**Homo sapiens Dynein axonemal light chain 1 (DNAL1) [Q4LDG9]**

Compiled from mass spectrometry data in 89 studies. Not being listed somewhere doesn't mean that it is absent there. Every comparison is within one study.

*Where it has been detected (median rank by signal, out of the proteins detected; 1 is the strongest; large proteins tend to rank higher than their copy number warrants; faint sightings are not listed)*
- sperm | no. 650 of 4000 (7 studies, 410 to 1800)
- bronchoalveolar lavage fluid | no. 920 of 2000 (1 study)
- air-liquid interface bronchial epithelial cultures (Homo sapiens with Rhinovirus C) | no. 1000 of 1900 (1 study)
- soleus muscle | no. 1900 of 5800 (1 study)
- nasal epithelium ALI culture | no. 1800 of 4300 (1 study)
- nasal epithelium ALI culture (Homo sapiens with Severe acute respiratory syndrome coronavirus 2) | no. 1900 of 4300 (1 study)
- hippocampus | no. 2100 of 4100 (1 study)
- iPSC-derived dopaminergic neurons | no. 3100 of 8800 (1 study)
- testis | no. 2900 of 5700 (1 study)
- differentiated neural progenitor cells | no. 3100 of 5900 (1 study)
- cerebral organoids | no. 3100 of 6100 (1 study)
- U2OS cells | no. 3400 of 7000 (6 studies, 2100 to 4700)
- iPSC-derived midbrain progenitor cells | no. 3400 of 6700 (1 study)
- prefrontal cortex | no. 4000 of 8500 (1 study)
- double-positive cells | no. 3600 of 5800 (1 study)
- neurons | no. 3700 of 5800 (1 study)
- NCI-H2030 cells | no. 3900 of 6200 (1 study)
- cerebral cortex | no. 3800 of 5600 (1 study)
- THP-1 cells | no. 4300 of 7100 (1 study)
- iPSC-derived astrocytes (Homo sapiens with JC polyomavirus) | no. 4500 of 7600 (1 study)
- white matter | no. 4300 of 6900 (1 study)
- induced pluripotent stem cells | no. 4700 of 7800 (3 studies, 4600 to 5400)
- NCI-H660 cells | no. 5100 of 9500 (1 study)
- MDA-MB-231 cells | no. 4700 of 7800 (2 studies, 3000 to 6400)
- 1321N1 cells | no. 5500 of 11000 (1 study)
- IMR-90 cells | no. 4700 of 7500 (1 study)
- LM2 cells | no. 4600 of 7400 (1 study)
- iPSC-derived neural cells | no. 4900 of 8300 (1 study)
- mesenchymal stem cells | no. 4700 of 7500 (1 study)
- A549-hACE2 cells (Homo sapiens with Severe acute respiratory syndrome coronavirus 2) | no. 4500 of 6700 (1 study)
- A549 cells | no. 4500 of 6900 (4 studies, 4000 to 5100)
- A549-hACE2 cells | no. 4500 of 6700 (1 study)
- kidney tubular epithelial cells | no. 5300 of 9200 (1 study)
- HEK293 cells | no. 4800 of 7700 (3 studies, 4100 to 5800)
- SW480 cells | no. 5200 of 8800 (2 studies, 5000 to 5400)
- HEK293T cells | no. 4700 of 7300 (3 studies, 3000 to 4800)
- MCF7 cells | no. 4500 of 6400 (1 study)
- A549 cells (Homo sapiens with Simian adenovirus Y25 with Severe acute respiratory syndrome coronavirus 2) | no. 4500 of 6400 (1 study)
- HCT116 cells | no. 5200 of 8700 (5 studies, 3200 to 5800)
- lymphoma cell lines | no. 5400 of 9100 (1 study)
- HMC3 cells | no. 5200 of 8200 (1 study)
- embryoid bodies | no. 5600 of 9500 (1 study)
- cholangiocytes | no. 5000 of 7500 (1 study)
- Jurkat cells | no. 5100 of 7700 (1 study)
- A2780 cells | no. 5100 of 7300 (1 study)
- foreskin fibroblasts | no. 5600 of 9000 (1 study)
- embryonic stem cells | no. 5700 of 9000 (3 studies, 4100 to 6500)
- LNCaP cells | no. 5700 of 8800 (1 study)
- PANC-1 cells | no. 5800 of 8600 (1 study)
- SH-SY5Y cells | no. 6200 of 9400 (1 study)
- PC-3 cells | no. 6200 of 9000 (1 study)
- prostate cancer cells | no. 6500 of 9600 (1 study)
- Merkel cell carcinoma xenograft tumor (Homo sapiens with Mus musculus) | no. 6900 of 11000 (1 study)
- Huh7 cells | no. 7300 of 11000 (1 study)
- iPSC-derived cardiomyocytes | no. 7400 of 11000 (1 study)
- SK-MEL-28 cells | no. 7500 of 11000 (1 study)

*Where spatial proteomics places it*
- cytosol | U2OS cells, NCI-H1975 cells, HEK293 cells
- cytosol, including cytoskeleton | MCF7 cells

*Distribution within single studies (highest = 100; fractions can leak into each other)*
- MDA-MB-157 cells 100, T47D cells 86, CAL-51 cells 84, HCC38 cells 78, down to SUM149PT cells 54
- MOLT-4 cells 100, BE-13 cells 87, MOLT-17 cells 86, MOLT-14 cells 86, down to P30-OHKUBO cells 39
- fractions of neural stem cells: cytosol 100, whole 81, nucleus 42

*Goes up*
- 10-week cortical organoids differentiated from human induced pluripotent stem cells vs human induced pluripotent stem cells (UCLiOO017-A-1 line); cortical organoids (IDMA medium) vs undifferentiated iPSCs: quantified only in IDMA organoid (n=3)
- human HCT116 colorectal cancer cells; BRG1 knockout after 8 months vs early time point: 1.3-fold (n=2)
- human KOLF2.1J iPSCs differentiated into neurons in culture; day 10 of neuronal differentiation vs undifferentiated iPSCs: 2-fold (n=5)
- human PSN1 pancreatic cancer cells; JNJ-64619178 plus indisulam (96 h) vs DMSO: 2.4-fold (n=8)

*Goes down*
- human 1BR3-hTERT immortalized fibroblasts; 6 Gy irradiation (48 h) vs untreated, in PBRM1 knockout cells: 1.5-fold (n=2)
- laser-microdissected epithelial cells from human fallopian tube lesions and high-grade serous carcinoma; STIL vs FOXJ1-negative epithelium: 2.7-fold (n=8)
- human HMC3 microglial cells; narciclasine (24 h) vs DMSO: 2.6-fold (n=3)
- human HT29 colorectal cancer cells; PHD2 and GSTP1 double knockout vs control: 1.8-fold (n=3)
- proliferative early-passage human IMR90 lung fibroblasts; DMAG-17 (3 days) vs untreated: quantified only in untreated (n=3)
- proliferative early-passage human IMR90 lung fibroblasts; serum starvation (0.01% FBS, 1 day) vs complete medium: 1.7-fold (n=3)
- human Ff-I01 iPSCs differentiated into hepatocyte-like cells in 2D culture; day 7 of differentiation vs day 0 iPSCs: 1.9-fold (n=3)
- human Ff-I01 iPSCs differentiated into hepatocyte-like cells in 2D culture; day 9 of differentiation vs day 0 iPSCs: 2.4-fold (n=3)
- human Ff-I01 iPSCs differentiated into hepatocyte-like cells in 2D culture; day 11 of differentiation vs day 0 iPSCs: 2.6-fold (n=3)
- human Ff-I01 iPSCs differentiated into hepatocyte-like cells in 2D culture; day 13 of differentiation vs day 0 iPSCs: 3.2-fold (n=3); this study has 2 more such comparisons
- immortalized human KM155C25 skeletal muscle satellite cells; differentiation day 1 (24 h) vs proliferating myoblasts (day -1): 1.3-fold (n=3)
- immortalized human KM155C25 skeletal muscle satellite cells; differentiation day 2 (48 h) vs proliferating myoblasts (day -1): 1.3-fold (n=3)
- immortalized human KM155C25 skeletal muscle satellite cells; differentiation day 4 (96 h) vs proliferating myoblasts (day -1): 1.4-fold (n=3)
- human LNCaP cells; compound T (48 h) vs DMSO: 1.8-fold (n=3)
- hSYN1::dTomato-positive cells FACS-sorted from telencephalic organoids grown from human H9 dual reporter stem cells; day 120 vs day 40 in hSYN1::dTomato+ neurons: 1.3-fold (n=3)
- PMA-differentiated human THP-1 macrophages; MVA infection (12 h) vs mock-infected (12 h): 1.3-fold (n=2)
- human naive pluripotent stem cells differentiated in 2D culture toward trophectoderm; 2% DMSO vs N2B27 medium without DMSO: 1.5-fold

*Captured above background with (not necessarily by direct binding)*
- StcE E447D mucin pull-downs from human Capan-2 pancreatic cancer cell lysate vs human Capan-2 pancreatic cancer cell lysate; StcE E447D pull-down vs unenriched lysate: 20-fold (n=3)

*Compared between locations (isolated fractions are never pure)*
- Homo sapiens CD4+ T cells; nucleus vs cytosol, resting cells: 1.7-fold lower (n=3)
- Homo sapiens CD4+ T cells; membrane/organelle fraction vs cytosol, resting cells: 2-fold lower (n=3)
- laser-microdissected epithelial cells from human fallopian tube lesions and high-grade serous carcinoma; FOXJ1-positive vs FOXJ1-negative epithelium: 3-fold higher (n=25)
- human neural stem cells; nucleus vs whole cell input: 1.9-fold lower (n=4)
- human neural stem cells; nucleus vs cytosol: 2.4-fold lower (n=4)